Copper exposure in wild-type Sinorhizobium meliloti 2011 cells

Wild-type S. meliloti 2011 cells growing in GSM medium at pH 7.0 were given 185 µM copper sulfate for 2 h and compared with untreated cells. Excess copper is toxic to bacteria. It generates oxidative damage and displaces other metals from proteins, so cells respond by pumping it out and oxidising it to the less toxic cupric form.

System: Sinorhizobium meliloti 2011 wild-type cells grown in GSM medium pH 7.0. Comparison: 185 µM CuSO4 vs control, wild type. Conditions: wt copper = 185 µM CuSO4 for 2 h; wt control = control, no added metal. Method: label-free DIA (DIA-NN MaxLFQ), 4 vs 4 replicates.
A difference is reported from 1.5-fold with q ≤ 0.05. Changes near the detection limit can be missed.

Of 3112 proteins compared, 116 were higher and 93 lower in “wt copper” than in “wt control”.

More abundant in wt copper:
ibpA – Probable heat shock protein  3700×, 4/4 agree, q=3e-08
SMa1038 – Copper-containing oxidoreductase  48×, 4/4 agree, q=1e-07
R03107 – L-proline cis-4-hydroxylase  23×, 4/4 agree, q=5e-08
SMa1009 – Heavy metal binding protein  14×, 4/4 agree, q=3e-08
actP1 – Copper-transporting ATPase 1  14×, 4/4 agree, q=2e-05
SMc00591 – Signal peptide protein  10×, 4/4 agree, q=3e-08
macA – Membrane-fusion protein  10×, 4/4 agree, q=2e-07
actP2 – Copper-transporting ATPase 2  6.9×, 4/4 agree, q=1e-07
mexF1 – Efflux pump membrane transporter  6.6×, 4/4 agree, q=0.0009
SM_b20560 – HMA domain-containing protein  6.5×, 4/4 agree, q=8e-06
SMc00109 – Probable transcriptional regulator  6.3×, 4/4 agree, q=1e-07
SM_b20495 – Tetratricopeptide repeat protein  6.2×, 4/4 agree, q=0.0001
macB – Macrolide export ATP-binding/permease protein MacB  6.1×, 4/4 agree, q=7e-06
SMc02283 – Copper-containing oxidoreductase signal peptide protein  5.8×, 4/4 agree, q=1e-07
SMa1207 – Transcriptional regulator, CAP/Crp family  5.4×, 4/4 agree, q=0.0004
SMa1037 – TolC family protein  5.1×, 4/4 agree, q=1e-05
degP1 – Probable periplasmic serine endoprotease DegP-like  4.8×, 4/4 agree, q=1e-07
znuC – Zinc import ATP-binding protein ZnuC  4.7×, 4/4 agree, q=1e-06
SMc01107 – DUF1150 family protein  4.5×, 4/4 agree, q=0.0008
hmrR2 – Heavy metal-dependent transcription regulator 2  4.2×, 4/4 agree, q=1e-07
SMc02900 – DUF1127 domain-containing protein  4.2×, 4/4 agree, q=0.0009
ligT – RNA 2',3'-cyclic phosphodiesterase  3.9×, 4/4 agree, q=1e-06
SMc05008 – Hypothetical signal peptide protein  3.7×, 4/4 agree, q=5e-05
asfA – Oxidoreductase  3.7×, 4/4 agree, q=0.0001
SM_b21550 – Sulphur transport domain-containing protein  3.6×, 4/4 agree, q=0.0003
SM_b20573 – FMN reductase  3.4×, 4/4 agree, q=0.0001
cheW – Chemotaxis protein CheW  3.1×, 4/4 agree, q=0.01
SM_b20708 – Methylated-DNA--protein-cysteine methyltransferase  3.1×, 4/4 agree, q=0.0005
SMc01093 – Esterase/lipase  3×, 4/4 agree, q=0.01
SM_b21456 – Uncharacterized protein  2.9×, 4/4 agree, q=1e-05
clpB – Chaperone protein ClpB  2.9×, 4/4 agree, q=1e-07
znuA – High-affinity zinc uptake system protein ZnuA  2.8×, 4/4 agree, q=0.0005
katA – Catalase A  2.7×, 4/4 agree, q=4e-07
SM_b20824 – Glycosyltransferase involved in capsule biosynthesis  2.7×, 4/4 agree, q=0.002
hspC2 – HspC2 heat shock protein  2.7×, 4/4 agree, q=0.0005
rsfS – Ribosomal silencing factor RsfS  2.7×, 4/4 agree, q=4e-06
SMc00084 – Uncharacterized protein  2.7×, 4/4 agree, q=0.01
SMc00367 – Nuclear transport factor 2 family protein  2.6×, 4/4 agree, q=0.0001
SM_b21379 – DUF427 domain-containing protein  2.6×, 4/4 agree, q=3e-07
SM_b20264 – Amino acid ABC transporter permease protein  2.6×, 4/4 agree, q=0.004
SMa0034 – Serralysin-like metalloprotease  2.5×, 4/4 agree, q=0.02
cysH – Adenosine 5'-phosphosulfate reductase  2.5×, 4/4 agree, q=1e-06
mcpZ – Probable methyl-accepting chemotaxis protein  2.4×, 4/4 agree, q=8e-06
msrB1 – Peptide methionine sulfoxide reductase MsrB 1  2.4×, 4/4 agree, q=0.001
lon – Lon protease  2.4×, 4/4 agree, q=2e-07
SMc02284 – Hypothetical signal peptide protein  2.3×, 4/4 agree, q=5e-07
cheW3 – Chemotaxis protein  2.3×, 4/4 agree, q=0.01
ragA – Probable response regulator  2.3×, 4/4 agree, q=0.001
mcpX – Probable chemoreceptor (Methyl-accepting chemotaxis) transmembrane protein  2.2×, 4/4 agree, q=2e-06
phaAB – Probable K(+)/H(+) antiporter subunit A/B  2.1×, 4/4 agree, q=0.008
SMc01106 – Probable small heat shock protein  2.1×, 4/4 agree, q=1e-06
fliM – Flagellar motor switch protein FliM  2.1×, 4/4 agree, q=0.0009
SMc02177 – FecR protein domain-containing protein  2.1×, 4/4 agree, q=0.006
cheA – Chemotaxis protein CheA  2.1×, 4/4 agree, q=0.003
SMc04163 – Transcription regulator lysR family  2.1×, 4/4 agree, q=0.0001
RA0666 – Uncharacterized protein RA0666  2.1×, 4/4 agree, q=0.004
stcD – Probable N-methylproline demethylase  2×, 4/4 agree, q=0.02
moaA – GTP 3',8-cyclase  2×, 4/4 agree, q=0.003
SMc01557 – Hypothetical signal peptide protein  2×, 4/4 agree, q=0.03
mcpE – Probable chemoreceptor McpE  2×, 4/4 agree, q=0.04
acpXL – Acyl carrier protein AcpXL  2×, 4/4 agree, q=0.002
cheW2 – Probable chemotaxis protein  1.9×, 4/4 agree, q=0.0009
nex18 – Nex18 Symbiotically induced conserved protein  1.9×, 4/4 agree, q=5e-05
sinI – Acyl-homoserine-lactone synthase  1.9×, 4/4 agree, q=0.002
SMc03836 – Arylesterase  1.9×, 4/4 agree, q=0.02
SMc00657 – DUF1153 domain-containing protein  1.8×, 4/4 agree, q=0.002
SMc04059 – VWFA domain-containing protein  1.8×, 4/4 agree, q=0.001
SMc02051 – DUF1127 domain-containing protein  1.8×, 4/4 agree, q=0.05
SM_b20626 – Transcriptional regulator, AraC family protein  1.8×, 4/4 agree, q=0.01
SMc02346 – Glycine-betaine and choline ABC transporter, ATP-binding component  1.8×, 4/4 agree, q=3e-06
hemA – 5-aminolevulinate synthase  1.8×, 4/4 agree, q=0.04
SMc01542 – Uncharacterized protein  1.8×, 4/4 agree, q=0.002
xerC – Tyrosine recombinase XerC  1.8×, 4/4 agree, q=0.02
SMc02351 – Globin  1.8×, 4/4 agree, q=0.008
SMc02345 – Glycine-betaine and choline ABC transporter, permease component  1.7×, 4/4 agree, q=0.001
cgmA – Putative cyclic beta-1,2-glucan modification protein  1.7×, 4/4 agree, q=0.03
flaC – Flagellin C  1.7×, 4/4 agree, q=0.002
flaB – Flagellin B  1.7×, 4/4 agree, q=0.0002
tacA – Sigma-54-dependent transcription regulator  1.7×, 4/4 agree, q=0.0001
SMc03744 – Accessory factor UbiK family protein  1.7×, 4/4 agree, q=2e-05
flaA – Flagellin A  1.7×, 4/4 agree, q=0.003
SMc03999 – DUF465 domain-containing protein  1.6×, 4/4 agree, q=0.001
galE – UDP-glucose 4-epimerase  1.6×, 4/4 agree, q=0.002
SM_b20359 – DUF4407 domain-containing protein  1.6×, 4/4 agree, q=0.0008
R01728 – UPF0758 protein R01728  1.6×, 4/4 agree, q=0.04
murJ – Probable lipid II flippase MurJ  1.6×, 4/4 agree, q=0.02
SMa2037 – Oxidoreductase  1.6×, 4/4 agree, q=0.03
ispG – 4-hydroxy-3-methylbut-2-en-1-yl diphosphate synthase (flavodoxin)  1.6×, 4/4 agree, q=0.0008
gabD3 – GabD3 succinate-semialdehyde dehdyrogenase  1.6×, 4/4 agree, q=0.03
SMc00507 – PilZ domain-containing protein  1.6×, 4/4 agree, q=0.005
nuoB1 – NADH-quinone oxidoreductase subunit B 1  1.6×, 4/4 agree, q=0.006
rpoH1 – RNA polymerase sigma factor RpoH  1.6×, 4/4 agree, q=0.0001
SMc03251 – DUF1611 domain-containing protein  1.6×, 4/4 agree, q=0.02
SMc00191 – HPt domain-containing protein  1.6×, 4/4 agree, q=0.003
flaD – Flagellin D  1.6×, 4/4 agree, q=0.0009
cheY1 – Chemotaxis regulator protein  1.6×, 4/4 agree, q=0.0004
cpo – Non-heme chloroperoxidase F (Chloride peroxidase, CPO-F)  1.5×, 4/4 agree, q=0.0001
sda – L-serine dehydratase  1.5×, 4/4 agree, q=0.01
SMc01535 – AAA family ATPase  1.5×, 4/4 agree, q=0.04
cysI – Sulfite reductase  1.5×, 4/4 agree, q=9e-05
nadA – Quinolinate synthase  1.5×, 4/4 agree, q=0.0003

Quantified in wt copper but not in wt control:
SM_b21295 – Small heat shock protein, hsp20 family  4/4 replicates
SMc02769 – Conserved hypothetical transmembrane protein  4/4 replicates
fixK – Nitrogen fixation regulation protein FixK  4/4 replicates
SM_b20727 – Twin-arginine translocation signal domain-containing protein  4/4 replicates
mexE1 – Multidrug efflux system transmembrane protein  4/4 replicates
SMa1153 – BON domain-containing protein  4/4 replicates
SMc02282 – Copper-containing oxidoreductase  4/4 replicates
SM_b21294 – Small heat shock protein, hsp20 family  4/4 replicates
SM_b21440 – DUF4168 domain-containing protein  4/4 replicates
SMc00854 – Uncharacterized protein  4/4 replicates
SM_b20385 – Uncharacterized protein  4/4 replicates
gst11 – Glutathione S-transferase  4/4 replicates
SMc01774 – Uncharacterized protein  4/4 replicates
SM_b21189 – Glycosyltransferase protein  4/4 replicates
SM_b20859 – Transcriptional regulator, araC family protein  4/4 replicates

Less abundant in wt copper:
SMc03773 – Acetyltransferase  18×, 3/3 agree, q=9e-07
SMc00371 – Uncharacterized protein  18×, 4/4 agree, q=2e-07
SM_b21480 – DUF982 domain-containing protein  14×, 2/2 agree, q=0.002
SM_b20162 – Probable transcriptional regulator  12×, 2/2 agree, q=0.0001
SMc03774 – Acetyltransferase  6×, 4/4 agree, q=1e-07
exsG – Blue-light-activated histidine kinase  5.9×, 4/4 agree, q=0.0001
SMc00821 – DUF1127 domain-containing protein  5.2×, 3/3 agree, q=0.0003
SMc00800 – Hypothetical transmembrane protein  4.2×, 4/4 agree, q=1e-05
SM_b20173 – Methanol dehydrogenase protein, large subunit  4.2×, 2/2 agree, q=0.01
SM_b21431 – Fe/B12 periplasmic-binding domain-containing protein  4.1×, 4/4 agree, q=2e-07
SM_b21432 – Iron uptake ABC transporter periplasmic solute-binding protein  3.8×, 4/4 agree, q=3e-08
SMc04344 – Hypothetical signal peptide protein  3.7×, 4/4 agree, q=0.0002
SMc01505 – Anti-sigma factor  3.5×, 4/4 agree, q=2e-05
SMc01590 – SH3b domain-containing protein  3.4×, 4/4 agree, q=1e-07
SMa0134 – General stress protein 17M-like domain-containing protein  3.4×, 4/4 agree, q=4e-06
thtR – Exported sulfurtransferase, Rhodanese protein  3.2×, 4/4 agree, q=2e-07
SMc04341 – Periplasmic substrate-binding protein  3.2×, 4/4 agree, q=1e-06
rpoE2 – RNA polymerase sigma factor  3.2×, 4/4 agree, q=2e-05
SMc00083 – Lipoprotein  3.1×, 4/4 agree, q=0.02
SMc00885 – Hypothetical transmembrane signal peptide protein  3.1×, 4/4 agree, q=9e-07
SMc01504 – Receiver domain  3.1×, 4/4 agree, q=1e-07
SM_b21683 – DUF3606 domain-containing protein  3×, 4/4 agree, q=3e-05
RB0906 – UPF0337 protein RB0906  3×, 4/4 agree, q=0.0001
SMc01342 – Outer membrane protein  3×, 4/4 agree, q=4e-06
SMc03121 – Methionine ABC transporter, periplasmic solute-binding component  2.9×, 4/4 agree, q=1e-06
SMa5002 – PepSY domain-containing protein  2.9×, 4/4 agree, q=0.0007
SMa0025 – Transglutaminase-like domain-containing protein  2.9×, 4/4 agree, q=0.001
msrA2 – Peptide methionine sulfoxide reductase MsrA 2  2.9×, 3/3 agree, q=0.001
SMc04226 – Serine protease inhibitor  2.7×, 4/4 agree, q=0.003
SM_b20181 – ABC transporter periplasmic solute-binding protein  2.6×, 4/4 agree, q=0.004
SMa1683 – Arylsulfatase  2.5×, 4/4 agree, q=0.0005
SMc04336 – Lectin-like protein BA14k  2.4×, 4/4 agree, q=0.002
rhlE2 – ATP-dependent RNA helicase protein  2.4×, 4/4 agree, q=6e-05
SMc01723 – Hypothetical transmembrane protein  2.3×, 4/4 agree, q=2e-05
SMc03792 – DUF1737 domain-containing protein  2.3×, 4/4 agree, q=0.03
SMc04338 – Hypothetical transmembrane protein  2.2×, 4/4 agree, q=0.007
SMc00795 – Glycine zipper domain-containing protein  2.2×, 3/3 agree, q=0.0009
lpxC – UDP-3-O-acyl-N-acetylglucosamine deacetylase  2.2×, 4/4 agree, q=0.03
SMa2061 – non-specific serine/threonine protein kinase  2.2×, 4/4 agree, q=9e-06
SMc00814 – Hypothetical signal peptide protein  2.2×, 4/4 agree, q=3e-05
pqqC – Pyrroloquinoline-quinone synthase  2.1×, 4/4 agree, q=0.002
SMc02026 – beta-lactamase  2.1×, 2/2 agree, q=0.03
R00106 – Probable phosphoketolase 1  2×, 4/4 agree, q=0.0002
smoK – C6 polyol ABC transporter, ATP-binding component  2×, 4/4 agree, q=0.002
SMc04340 – Methylenetetrahydrofolate reductase  2×, 3/3 agree, q=0.006
pcaB – 3-carboxy-cis,cis-muconate cycloisomerase protein  2×, 4/4 agree, q=0.0005
SMc01824 – N-acetyltransferase domain-containing protein  1.9×, 4/4 agree, q=0.04
SM_b21353 – ABC transporter, periplasmic solute-binding protein  1.9×, 3/3 agree, q=0.02
gltB – Probable glutamate synthase NADPH large chain  1.9×, 4/4 agree, q=7e-06
SMc02247 – Conserved hypothetical signal peptide protein  1.9×, 4/4 agree, q=0.008
SMa1746 – ABC transporter, periplasmic solute-binding protein  1.9×, 4/4 agree, q=7e-06
SMc03176 – Metallo-beta-lactamase domain-containing protein  1.9×, 4/4 agree, q=0.02
SMc02241 – Methyltransferase type 11 domain-containing protein  1.9×, 4/4 agree, q=0.006
SMc01418 – Hypothetical signal peptide protein  1.8×, 4/4 agree, q=0.0007
SMc01583 – Glucose/Sorbosone dehydrogenase domain-containing protein  1.8×, 4/4 agree, q=0.03
SM_b21604 – Sugar uptake ABC transporter periplasmic solute-binding protein  1.8×, 4/4 agree, q=3e-05
SMc00265 – Oxobutyric acid and 3-methyl oxovaleric acid ABC transporter, periplasmic solute-binding component  1.8×, 4/4 agree, q=7e-06
SMc00921 – Hypothetical signal peptide protein  1.8×, 4/4 agree, q=0.001
thuK – ThuK ABC transporter, ATP-binding protein  1.8×, 4/4 agree, q=0.0003
SMc00925 – YkuD domain-containing protein  1.8×, 4/4 agree, q=4e-06
fdx – Probable ferredoxin, 2FE-2S FdII electron transport iron-sulfur protein  1.7×, 4/4 agree, q=0.0002
exsC – 6-carboxy-5,6,7,8-tetrahydropterin synthase  1.7×, 4/4 agree, q=0.01
SM_b20025 – Tripartite tricarboxylate transporter substrate binding protein BugD  1.7×, 4/4 agree, q=1e-05
SMc02102 – Conserved hypothetical transmembrane protein  1.7×, 4/4 agree, q=0.0001
SMc02243 – Hypothetical transmembrane protein  1.7×, 4/4 agree, q=0.002
asd – Aspartate-semialdehyde dehydrogenase  1.7×, 4/4 agree, q=3e-05
SMc04004 – Hypothetical signal peptide protein  1.6×, 4/4 agree, q=0.01
minD – Septum site-determining protein MinD  1.6×, 4/4 agree, q=0.0001
SMc01158 – Uncharacterized protein  1.6×, 4/4 agree, q=0.0009
ugpB – sn-glycerol-3-phosphate-binding periplasmic protein UgpB  1.6×, 4/4 agree, q=0.0002
gltD – Probable glutamate synthase small chain  1.6×, 4/4 agree, q=0.0001
SMa0067 – ABC transporter, periplasmic solute-binding protein  1.6×, 4/4 agree, q=0.02
flgD – Basal-body rod modification protein FlgD  1.6×, 4/4 agree, q=0.05
rpmF – Large ribosomal subunit protein bL32  1.6×, 4/4 agree, q=0.05
SM_b20167 – Quinoprotein dehydrogenase-associated SoxYZ-like carrier  1.6×, 4/4 agree, q=0.003
djlA – DnaJ-like protein  1.6×, 4/4 agree, q=0.01
thuE – ThuE, ABC transporter, periplasmic solute-binding protein  1.6×, 4/4 agree, q=0.0005
SMc04323 – Probable aminotransferase  1.6×, 4/4 agree, q=0.0003
SMc00264 – Dehydrogenase  1.6×, 4/4 agree, q=0.003
mnmA – tRNA-specific 2-thiouridylase MnmA  1.5×, 4/4 agree, q=0.03
SMc00230 – Acetyltransferase  1.5×, 4/4 agree, q=0.04
murI – Glutamate racemase  1.5×, 4/4 agree, q=0.04
atsA – Arylsulfatase  1.5×, 4/4 agree, q=0.0006
queC – 7-cyano-7-deazaguanine synthase  1.5×, 4/4 agree, q=0.0007

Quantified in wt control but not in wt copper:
SM_b20654 – Uncharacterized protein  4/4 replicates
SM_b20065 – DUF3618 domain-containing protein  4/4 replicates
ndiB – NdiB  4/4 replicates
rpoE5 – RNA polymerase sigma factor  4/4 replicates
SMc03177 – DNA ligase (ATP)  4/4 replicates
rpoH2 – RNA polymerase sigma factor  4/4 replicates
SM_b20165 – Uncharacterized protein  4/4 replicates
glgX2 – Isoamylase  4/4 replicates
eryB – Glycerol-3-phosphate dehydrogenase  4/4 replicates

Copper-defence proteins dominate the increases: the P-type copper ATPases ActP1 and ActP2, the copper oxidoreductases SMa1038 and SMc02283, heavy-metal-binding and HMA-domain proteins, and the MerR-type regulator HmrR2. Efflux components also rise, including the MacA/MacB and MexE1/MexF1 systems and a TolC-family protein. The small heat shock protein IbpA shows the largest rise because it is barely detected without copper, which points to protein misfolding. Several iron-uptake binding proteins decrease.